Title: Homo sapiens Troponin C, skeletal muscle (TNNC2) [P02585]

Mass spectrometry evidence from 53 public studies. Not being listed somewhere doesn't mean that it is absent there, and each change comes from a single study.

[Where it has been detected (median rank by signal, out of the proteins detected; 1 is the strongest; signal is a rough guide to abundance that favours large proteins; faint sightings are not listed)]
- type 2 skeletal muscle fibers — #16 of 1900 (1 study)
- soleus muscle — #46 of 4700 (2 studies, 36 to 57)
- muscle-tendon tissue — #38 of 3000 (1 study)
- skeletal muscle fibers — #34 of 2200 (7 studies, 21 to 140)
- RPTEC/TERT1 cells — #110 of 4000 (1 study)
- skeletal muscle — #83 of 2100 (17 studies, middle half 38 to 290)
- vertebra — #140 of 5700 (1 study)
- meninges — #160 of 3100 (1 study)
- pelvis — #230 of 5400 (1 study)
- pelvis bone marrow — #240 of 5500 (1 study)
- skull — #220 of 4200 (2 studies, 130 to 320)
- Huh7 xenograft tumor (Homo sapiens with Mus musculus) — #230 of 4400 (1 study)
- skull bone marrow — #250 of 4300 (1 study)
- type 1 skeletal muscle fibers — #180 of 1900 (1 study)
- SEM cells — #530 of 8100 (1 study)
- vertebra bone marrow — #600 of 5400 (1 study)
- stool — #220 of 370 (1 study)
- outer annulus fibrosus — #520 of 1500 (1 study)
- endometrium — #910 of 4000 (1 study)
- nucleus pulposus — #420 of 830 (1 study)
- inner annulus fibrosus — #490 of 970 (1 study)
- temporal lobe — #1000 of 3800 (1 study)
- occipital cortex — #1100 of 3800 (1 study)
- oral squamous cell carcinoma tissue — #710 of 1700 (1 study)
- feces (microbial community with Homo sapiens) — #1100 of 3000 (1 study)
- NP/inner annulus fibrosus — #640 of 990 (1 study)
- saliva — #650 of 1000 (1 study)
- iPSC-derived myoblasts — #2200 of 5700 (1 study)
- tonsil — #1400 of 2200 (1 study)
- cerebral organoids — #2600 of 6800 (2 studies, 160 to 5000)
- Ewing sarcoma xenograft tumors (Homo sapiens with Mus musculus) — #2600 of 5600 (1 study)
- oral squamous cell carcinoma — #2400 of 4600 (1 study)
- head and neck squamous cell carcinoma tumor — #4000 of 9200 (1 study)
- thyroid gland — #2800 of 4000 (1 study)

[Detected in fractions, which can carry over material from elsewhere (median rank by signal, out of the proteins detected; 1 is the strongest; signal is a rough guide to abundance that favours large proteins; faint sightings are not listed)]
- skeletal muscle, mitochondria-enriched fraction — #120 of 1100 (1 study)
- HPDE cells, culture medium — #180 of 2000 (1 study)
- AsPC-1 cells, culture medium — #170 of 1300 (1 study)
- PANC-1 cells, culture medium — #220 of 1600 (1 study)
- SUIT-2 cells, culture medium — #260 of 1900 (1 study)
- A549 cells, late endosomes (Homo sapiens with Influenza A virus) — #1900 of 7200 (1 study)

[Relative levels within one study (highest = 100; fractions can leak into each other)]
- haematopoietic and lymphoid cancer cell lines 100, large intestine cancer cell lines 55, pleura cancer cell lines 51, prostate cancer cell lines 49, down to thyroid cancer cells 16

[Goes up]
- differentiation day 1 (24 h) vs proliferating myoblasts (day -1) — immortalized human KM155C25 skeletal muscle satellite cells — 1.6× (n=3)
- differentiation day 2 (48 h) vs proliferating myoblasts (day -1) — immortalized human KM155C25 skeletal muscle satellite cells — 3× (n=3)
- differentiation day 3 (72 h) vs proliferating myoblasts (day -1) — immortalized human KM155C25 skeletal muscle satellite cells — 7.9× (n=3)
- differentiation day 4 (96 h) vs proliferating myoblasts (day -1) — immortalized human KM155C25 skeletal muscle satellite cells — 11× (n=3)
- PMA vs untreated — human MO3.13 oligodendroglial cell line — 4.3× (n=3)
- IGF1 supplementation vs none, day 3 of differentiation — primary human myotubes differentiated in culture from skeletal muscle myoblasts in serum-free medium — 4.1× (n=4)
- IGF1 supplementation vs none, day 5 of differentiation — primary human myotubes differentiated in culture from skeletal muscle myoblasts in serum-free medium — 3.9× (n=4)
- IGF1 supplementation vs none, day 8 of differentiation — primary human myotubes differentiated in culture from skeletal muscle myoblasts in serum-free medium — 2.9× (n=4)
- IGF1 supplementation vs none, day 9 of differentiation — primary human myotubes differentiated in culture from skeletal muscle myoblasts in serum-free medium — 3.2× (n=4); this study has 3 more such comparisons

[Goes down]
- day 15 of differentiation vs day 0, wild type — human LUHMES cells differentiated towards neurons in culture — quantified only in WT day 0 (n=3)
- long-term endurance training vs untrained, in men — vastus lateralis skeletal muscle of adult men — 1.3× (n=9)
- SORD neuropathy vs healthy controls — gastrocnemius muscle biopsies from humans — 4.1× (n=3)

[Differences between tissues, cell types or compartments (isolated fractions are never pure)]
- late vs early endosomes, infected without amphotericin B — Homo sapiens A549 cells — 4.6× higher (n=3)
- type II vs type I fibers, before training — Homo sapiens skeletal muscle — 82× higher (n=12)
- type II vs type I fibers, before training — Homo sapiens skeletal muscle — 32× higher (n=12)
- fast-twitch vs slow-twitch fibers, before training — Homo sapiens skeletal muscle fibers — 9.7× higher (n=5)
- skull vs pelvis — Homo sapiens — 1.9× higher (n=15)
- type 2 vs type 1 fibres, before training — Homo sapiens — 23× higher (n=4)